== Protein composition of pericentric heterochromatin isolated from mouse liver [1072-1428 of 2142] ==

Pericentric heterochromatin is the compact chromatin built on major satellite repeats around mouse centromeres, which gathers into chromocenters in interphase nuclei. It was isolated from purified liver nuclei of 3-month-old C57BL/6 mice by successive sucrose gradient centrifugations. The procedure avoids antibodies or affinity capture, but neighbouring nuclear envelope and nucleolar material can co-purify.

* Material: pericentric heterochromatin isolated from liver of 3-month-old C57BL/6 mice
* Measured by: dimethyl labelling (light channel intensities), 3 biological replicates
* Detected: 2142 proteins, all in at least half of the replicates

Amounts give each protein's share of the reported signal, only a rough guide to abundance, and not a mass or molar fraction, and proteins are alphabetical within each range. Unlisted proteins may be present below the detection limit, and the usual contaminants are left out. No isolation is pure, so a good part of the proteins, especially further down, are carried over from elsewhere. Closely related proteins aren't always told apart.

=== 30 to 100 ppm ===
* Cyp2e1 Cytochrome P450 2E1
* Nfrkb Nuclear factor related to kappa-B-binding protein
* Nol11 Nucleolar protein 11
* Stt3a Dolichyl-diphosphooligosaccharide--protein glycosyltransferase subunit STT3A
* Uhrf2 E3 ubiquitin-protein ligase UHRF2

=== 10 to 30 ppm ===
* 1810009A15Rik Uncharacterized protein C11orf98 homolog
* Aadac Arylacetamide deacetylase
* Abcd3 ATP-binding cassette sub-family D member 3
* Abt1 Activator of basal transcription 1
* Acly ATP-citrate synthase
* Acox1 Peroxisomal acyl-coenzyme A oxidase 1
* Acsl1 Long-chain-fatty-acid--CoA ligase 1
* Acsl5 Long-chain-fatty-acid--CoA ligase 5
* Actr6 Actin-related protein 6
* Afg2a ATPase family gene 2 protein homolog A
* Ahdc1 Transcription factor Gibbin
* Akr1d1 Aldo-keto reductase family 1 member D1
* Alyref2 Aly/REF export factor 2
* Anp32e Acidic leucine-rich nuclear phosphoprotein 32 family member E
* Ap3m1 AP-3 complex subunit mu-1
* Arb2a Cotranscriptional regulator ARB2A
* Atad3a ATPase family AAA domain-containing protein 3A
* Atf7 Cyclic AMP-dependent transcription factor ATF-7
* Atp2a2 Sarcoplasmic/endoplasmic reticulum calcium ATPase 2
* Atp5f1c ATP synthase F(1) complex subunit gamma, mitochondrial
* Atp5pd ATP synthase peripheral stalk subunit d, mitochondrial
* Banp Protein BANP
* Baz1a Bromodomain adjacent to zinc finger domain protein 1A
* Bend3 BEN domain-containing protein 3
* Bhlhe40 Class E basic helix-loop-helix protein 40
* Bhmt2 S-methylmethionine--homocysteine S-methyltransferase BHMT2
* Bptf Bromodomain PHD finger transcription factor
* Brd1 Bromodomain-containing protein 1
* Brms1 Breast cancer metastasis-suppressor 1 homolog
* Brpf1 Peregrin
* Btaf1 B-TFIID TATA-box binding protein associated factor 1
* Bysl Bystin
* C1qbp Complement component 1 Q subcomponent-binding protein, mitochondrial
* Capza2 F-actin-capping protein subunit alpha-2
* Capzb F-actin-capping protein subunit beta
* Casq1 Calsequestrin-1
* Cbx8 Chromobox protein homolog 8
* Ccdc86 Coiled-coil domain-containing protein 86
* Ccnk Cyclin-K
* Ccnl2 Cyclin-L2
* Ccnt1 Cyclin-T1
* Cdc16 Cell division cycle protein 16 homolog
* Cdk7 Cyclin-dependent kinase 7
* Cela1 Chymotrypsin-like elastase family member 1
* Cfap20 Cilia- and flagella-associated protein 20
* Champ1 Chromosome alignment-maintaining phosphoprotein 1
* Chd5 Chromodomain helicase DNA binding protein 5
* Cir1 Corepressor interacting with RBPJ 1
* Ckap4 Cytoskeleton-associated protein 4
* Clasrp CLK4-associating serine/arginine rich protein
* Clk4 Dual specificity protein kinase CLK4
* Cmtr1 Cap-specific mRNA (nucleoside-2'-O-)-methyltransferase 1
* Col14a1 Collagen alpha-1(XIV) chain
* Col6a5 Collagen alpha-5(VI) chain
* Comt Catechol O-methyltransferase
* Copb2 Coatomer subunit beta'
* Cox6a1 Cytochrome c oxidase subunit 6A1, mitochondrial
* Creb3l3 Cyclic AMP-responsive element-binding protein 3-like protein 3
* Csnk1a1 Casein kinase I isoform alpha
* Ctif CBP80/20-dependent translation initiation factor
* Cwf19l1 CWF19-like protein 1
* Cyb5r3 NADH-cytochrome b5 reductase 3
* Cyp2a12 Cytochrome P450 2A12
* Cyp8b1 7-alpha-hydroxycholest-4-en-3-one 12-alpha-hydroxylase
* Dad1 Dolichyl-diphosphooligosaccharide--protein glycosyltransferase subunit DAD1
* Dcaf1 DDB1- and CUL4-associated factor 1
* Dcaf5 DDB1- and CUL4-associated factor 5
* Ddx39a ATP-dependent RNA helicase DDX39A
* Ddx51 ATP-dependent RNA helicase DDX51
* Ddx52 Probable ATP-dependent RNA helicase DDX52
* Deptor DEP domain-containing mTOR-interacting protein
* Dgcr8 Microprocessor complex subunit DGCR8
* Dimt1 Dimethyladenosine transferase
* Dnmt1 DNA (cytosine-5)-methyltransferase 1
* Dr1 Protein Dr1
* Dtx3l E3 ubiquitin-protein ligase DTX3L
* Dus3l tRNA-dihydrouridine(47) synthase [NAD(P)(+)]-like
* Eefsec Selenocysteine-specific elongation factor
* Eif1 Eukaryotic translation initiation factor 1
* Eif3a Eukaryotic translation initiation factor 3 subunit A
* Eif3d Eukaryotic translation initiation factor 3 subunit D
* Eif3e Eukaryotic translation initiation factor 3 subunit E
* Eif4g1 Eukaryotic translation initiation factor 4 gamma 1
* Emc1 ER membrane protein complex subunit 1
* Emc2 ER membrane protein complex subunit 2
* Emc7 Endoplasmic reticulum membrane protein complex subunit 7
* Emsy BRCA2-interacting transcriptional repressor EMSY
* Eno1 Alpha-enolase
* Epc1 Enhancer of polycomb homolog 1
* Ergic1 Endoplasmic reticulum-Golgi intermediate compartment protein 1
* Esf1 ESF1 homolog
* Esr1 Estrogen receptor
* Ess2 Splicing factor ESS-2 homolog
* Etv6 Transcription factor ETV6
* Exosc1 Exosome complex component CSL4
* Exosc3 Exosome complex component RRP40
* Exosc5 Exosome complex component RRP46
* Exosc7 Exosome complex exonuclease RRP42
* Exosc8 Exosome complex component RRP43
* Exosc9 Exosome complex component RRP45
* Ezh1 Histone-lysine N-methyltransferase EZH1
* Fbxo11 F-box only protein 11
* Fkbp3 Peptidyl-prolyl cis-trans isomerase FKBP3
* Fmo5 Flavin-containing monooxygenase 5
* Foxp1 Forkhead box protein P1
* Frg1 Protein FRG1
* G3bp1 Ras GTPase-activating protein-binding protein 1
* G3bp2 Ras GTPase-activating protein-binding protein 2
* Gclm Glutamate--cysteine ligase regulatory subunit
* Gmeb2 Glucocorticoid modulatory element-binding protein 2
* Gpatch11 G patch domain-containing protein 11
* Gpx1 Glutathione peroxidase 1
* Grk6 G protein-coupled receptor kinase 6
* Grm1 Metabotropic glutamate receptor 1
* Gsta3 Glutathione S-transferase A3
* Gsto1 Glutathione S-transferase omega-1
* Gtf2e1 General transcription factor IIE subunit 1
* Gtf2h2 General transcription factor IIH subunit 2
* Gtf2h3 General transcription factor IIH subunit 3
* Gtf2h5 General transcription factor IIH subunit 5
* Gtf2ird1 General transcription factor II-I repeat domain-containing protein 1
* Gtf3c5 General transcription factor 3C polypeptide 5
* Hadhb Trifunctional enzyme subunit beta, mitochondrial
* Hal Histidine ammonia-lyase
* Hbp1 HMG box-containing protein 1
* Hmgb3 High mobility group protein B3
* Hmgn5 High mobility group nucleosome-binding domain-containing protein 5
* Hmgxb4 High mobility group protein 2-like 1
* Hook3 Protein Hook homolog 3
* Hsd17b13 17-beta-hydroxysteroid dehydrogenase 13
* Hsp90ab1 Heat shock protein HSP 90-beta
* Hspa1a/Hspa1b Heat shock 70 kDa protein 1A
* Hspa2 Heat shock-related 70 kDa protein 2
* Hspb1 Heat shock protein beta-1
* Hspd1 60 kDa heat shock protein, mitochondrial
* Hyou1 Hypoxia up-regulated protein 1
* Ighg2c Ig gamma-2A chain C region secreted form
* Immt MICOS complex subunit Mic60
* Imp3 U3 small nucleolar ribonucleoprotein protein IMP3
* Imp4 U3 small nucleolar ribonucleoprotein protein IMP4
* Ing2 Inhibitor of growth protein 2
* Ing3 Inhibitor of growth protein 3
* Ing5 Inhibitor of growth protein 5
* Inip SOSS complex subunit C
* Ino80 Chromatin-remodeling ATPase INO80
* Ino80c INO80 complex subunit C
* Ipo7 Importin-7
* Irf2 Interferon regulatory factor 2
* Isg20l2 Interferon-stimulated 20 kDa exonuclease-like 2
* Jmjd1c Probable JmjC domain-containing histone demethylation protein 2C
* Kansl1 KAT8 regulatory NSL complex subunit 1
* Kansl2 KAT8 regulatory NSL complex subunit 2
* Kat2b Histone acetyltransferase KAT2B
* Kdm1b Lysine-specific histone demethylase 1B
* Knop1 Lysine-rich nucleolar protein 1
* Kpna4 Importin subunit alpha-3
* Larp1 La-related protein 1
* Lsm8 U6 snRNA-associated Sm-like protein LSm8
* Manf Mesencephalic astrocyte-derived neurotrophic factor
* Mbd1 Methyl-CpG-binding domain protein 1
* Mbd3 Methyl-CpG-binding domain protein 3
* Mcrs1 Microspherule protein 1
* Mcts1/Mcts2 Malignant T-cell-amplified sequence 1
* Med10 Mediator of RNA polymerase II transcription subunit 10
* Med18 Mediator of RNA polymerase II transcription subunit 18
* Med19 Mediator of RNA polymerase II transcription subunit 19
* Med20 Mediator of RNA polymerase II transcription subunit 20
* Med22 Mediator of RNA polymerase II transcription subunit 22
* Med29 Mediator of RNA polymerase II transcription subunit 29
* Med6 Mediator of RNA polymerase II transcription subunit 6
* Med7 Mediator of RNA polymerase II transcription subunit 7
* Mlec Malectin
* Morc3 MORC family CW-type zinc finger protein 3
* Mphosph6 M-phase phosphoprotein 6
* Mphosph8 M-phase phosphoprotein 8
* Msl3 MSL complex subunit 3
* Mta3 Metastasis-associated protein MTA3
* Mtarc2 Mitochondrial amidoxime reducing component 2
* Mtdh Protein LYRIC
* Myh2 Myosin-2
* Nacc2 Nucleus accumbens-associated protein 2
* Ncor2 Nuclear receptor corepressor 2
* Ndufa10 NADH dehydrogenase [ubiquinone] 1 alpha subcomplex subunit 10, mitochondrial
* Ndufs1 NADH-ubiquinone oxidoreductase 75 kDa subunit, mitochondrial
* Nelfb Negative elongation factor B
* Nelfcd Negative elongation factor D
* Nfatc1 Nuclear factor of activated T-cells c1 isoform IA-IXS
* Ngdn Neuroguidin
* Nkapd1 NKAP domain containing 1
* Nkrf NF-kappa-B-repressing factor
* Nktr NK-tumor recognition protein
* Noc3l Nucleolar complex protein 3 homolog
* Nol7 U3 small nucleolar RNA-associated protein NOL7
* Nol8 Nucleolar protein 8
* Nol9 Polynucleotide 5'-hydroxyl-kinase NOL9
* Nop53 Ribosome biogenesis protein NOP53
* Nr1d1 Nuclear receptor subfamily 1 group D member 1
* Nr1i2 Nuclear receptor subfamily 1 group I member 2
* Nr2f2 COUP transcription factor 2
* Nsd1 Histone-lysine N-methyltransferase, H3 lysine-36 specific
* Nsun5 28S rRNA (cytosine-C(5))-methyltransferase
* Nthl1 Endonuclease III-like protein 1
* Nxt1 NTF2-related export protein 1
* Ogt UDP-N-acetylglucosamine--peptide N-acetylglucosaminyltransferase 110 kDa subunit
* Onecut1 Hepatocyte nuclear factor 6
* Pabpn1 Polyadenylate-binding protein 2
* Parn Poly(A)-specific ribonuclease PARN
* Parp12 Protein mono-ADP-ribosyltransferase PARP12
* Parp9 Protein mono-ADP-ribosyltransferase PARP9
* Pcf11 Pre-mRNA cleavage complex 2 protein Pcf11
* Pcgf2 Polycomb group RING finger protein 2
* Pcmtd1 Protein-L-isoaspartate O-methyltransferase domain-containing protein 1
* Pcna Proliferating cell nuclear antigen
* Pcnp PEST proteolytic signal-containing nuclear protein
* Pdcd7 Programmed cell death protein 7
* Pfn1 Profilin-1
* Phb2 Prohibitin-2
* Phc3 Polyhomeotic-like protein 3
* Phf10 PHD finger protein 10
* Phf6 PHD finger protein 6
* Phlda1 Pleckstrin homology-like domain family A member 1
* Phrf1 PHD and RING finger domain-containing protein 1
* Plec Plectin
* Polr1a DNA-directed RNA polymerase I subunit RPA1
* Polr1d DNA-directed RNA polymerases I and III subunit RPAC2
* Polr2f DNA-directed RNA polymerases I, II, and III subunit RPABC2
* Pon1 Serum paraoxonase/arylesterase 1
* Pop1 Processing of precursor 1, ribonuclease P/MRP family, (S. cerevisiae)
* Por NADPH--cytochrome P450 reductase
* Ppil4 Peptidyl-prolyl cis-trans isomerase-like 4
* Ppp2ca/Ppp2cb Serine/threonine-protein phosphatase 2A catalytic subunit alpha isoform
* Prdx1 Peroxiredoxin-1
* Proser1 Proline and serine-rich protein 1
* Prss3b trypsin
* Psma3 Proteasome subunit alpha type-3
* Pura Transcriptional activator protein Pur-alpha
* Pyhin1/Ifi214 Pyrin and HIN domain-containing protein 1
* Q3TTL0 Uncharacterized protein C3orf38 homolog
* Qrich1 Transcriptional regulator QRICH1
* Rab5a Ras-related protein Rab-5A
* Rad23b UV excision repair protein RAD23 homolog B
* Raver1 Ribonucleoprotein PTB-binding 1
* Rbm12b2 RNA-binding protein 12B-B
* Rbm33 RNA-binding protein 33
* Rbm34 RNA-binding protein 34
* Rbm7 RNA-binding protein 7
* Rbpj Recombining binding protein suppressor of hairless
* Rexo4 RNA exonuclease 4
* Rfc2 Replication factor C subunit 2
* Rfc5 Replication factor C subunit 5
* Rgn Regucalcin
* Ring1 E3 ubiquitin-protein ligase RING1
* Riox2 Ribosomal oxygenase 2
* Rnf14 E3 ubiquitin-protein ligase RNF14
* Rpl7l1 Large ribosomal subunit protein uL30-like 1
* Rpp40 Ribonuclease P protein subunit p40
* Rrp8 Ribosomal RNA-processing protein 8
* Rxrb Retinoic acid receptor RXR-beta
* Sap30l Histone deacetylase complex subunit SAP30L
* Scaf11 SR-related CTD-associated factor 11
* Scaf4 SR-related and CTD-associated factor 4
* Sdad1 Protein SDA1 homolog
* Sec14l2 SEC14-like protein 2
* Selenbp1/Selenbp2 Methanethiol oxidase
* Senp2 Sentrin-specific protease 2
* Senp7 Sentrin-specific protease 7
* Set Protein SET
* Sfswap Splicing factor, suppressor of white-apricot homolog
* Sgf29 SAGA-associated factor 29
* Shmt2 Serine hydroxymethyltransferase, mitochondrial
* Shprh E3 ubiquitin-protein ligase SHPRH
* Slc25a13 Electrogenic aspartate/glutamate antiporter SLC25A13, mitochondrial
* Smc5 Structural maintenance of chromosomes protein 5
* Smc6 Structural maintenance of chromosomes protein 6
* Snap47 Synaptosomal-associated protein 47
* Snip1 Smad nuclear-interacting protein 1
* Snrnp48 U11/U12 small nuclear ribonucleoprotein 48 kDa protein
* Snx3 Sorting nexin-3
* Sox5 Transcription factor SOX-5
* Spcs1 Signal peptidase complex subunit 1
* Spcs3 Signal peptidase complex subunit 3
* Sqor Sulfide:quinone oxidoreductase, mitochondrial
* Srp14 Signal recognition particle 14 kDa protein
* Srp54 Signal recognition particle subunit SRP54
* Srp68 Signal recognition particle subunit SRP68
* Srpra Signal recognition particle receptor subunit alpha
* Ss18 Protein SSXT
* Ssr3 Translocon-associated protein subunit gamma
* Steep1 STING ER exit protein
* Sult2a2 Sulfotransferase
* Sumo1 Small ubiquitin-related modifier 1
* Sumo2 Small ubiquitin-related modifier 2
* Supt20h Transcription factor SPT20 homolog
* Supt3 SPT3, SAGA and STAGA complex component
* Supt7l STAGA complex 65 subunit gamma
* Tada2b Transcriptional adapter
* Taf12 Transcription initiation factor TFIID subunit 12
* Taf2 Transcription initiation factor TFIID subunit 2
* Taf5l TAF5-like RNA polymerase II p300/CBP-associated factor-associated factor 65 kDa subunit 5L
* Taf6l TAF6-like RNA polymerase II p300/CBP-associated factor-associated factor 65 kDa subunit 6L
* Taf8 Transcription initiation factor TFIID subunit 8
* Taok3 Serine/threonine-protein kinase TAO3
* Tbl1x F-box-like/WD repeat-containing protein TBL1X
* Tbl2 Transducin beta-like protein 2
* Tbp/Tbpl2 TATA-box-binding protein
* Tcf20 Transcription factor 20
* Tead3 Transcriptional enhancer factor TEF-5
* Tent2 Poly(A) RNA polymerase GLD2
* Tent4b Terminal nucleotidyltransferase 4B
* Tf Serotransferrin
* Tial1 Nucleolysin TIAR
* Tkt Transketolase
* Tma16 Translation machinery-associated protein 16
* Tmed10 Transmembrane emp24 domain-containing protein 10
* Tmed9 Transmembrane emp24 domain-containing protein 9
* Topors E3 ubiquitin-protein ligase Topors
* Tox4 TOX high mobility group box family member 4
* Trim14 Tripartite motif-containing protein 14
* Trim24 Transcription intermediary factor 1-alpha
* Tsr1 Pre-rRNA-processing protein TSR1 homolog
* Tubb2a Tubulin beta-2A chain
* Ubn2 Ubinuclein-2
* Ugt1a2 UDP-glucuronosyltransferase 1-2
* Ugt1a9 UDP-glucuronosyltransferase 1A9
* Ugt2b1 UDP-glucuronosyltransferase
* Ugt2b36 UDP-glucuronosyltransferase
* Upf1 Regulator of nonsense transcripts 1
* Uqcrb Cytochrome b-c1 complex subunit 7
* Urb1 Nucleolar pre-ribosomal-associated protein 1
* Usf1 Upstream stimulatory factor 1
* Usp5 Ubiquitin carboxyl-terminal hydrolase 5
* Vapb Vesicle-associated membrane protein-associated protein B
* Vdac3 Non-selective voltage-gated ion channel VDAC3
* Vezf1 Vascular endothelial zinc finger 1
* Virma Protein virilizer homolog
* Wdr46 WD repeat-containing protein 46
* Wdr70 WD repeat-containing protein 70
* Wdr74 WD repeat-containing protein 74
* Wtap Pre-mRNA-splicing regulator WTAP
* Zbtb1 Zinc finger and BTB domain-containing protein 1
* Zbtb7a Zinc finger and BTB domain-containing protein 7A
* Zcchc10 Zinc finger CCHC domain-containing protein 10
* Zcchc8 Zinc finger CCHC domain-containing protein 8
* Zfp512b Zinc finger protein 512B
* Zfp62 Zinc finger protein 62
* Zfp644 Zinc finger protein 644
* Zfp871 Zinc finger protein 871
* Zkscan3 Zinc finger protein with KRAB and SCAN domains 3
* Zmym2 Zinc finger MYM-type protein 2
* Zmym3 Zinc finger MYM-type protein 3
* Zmym4 Zinc finger MYM-type protein 4
* Znf143 Zinc finger protein 143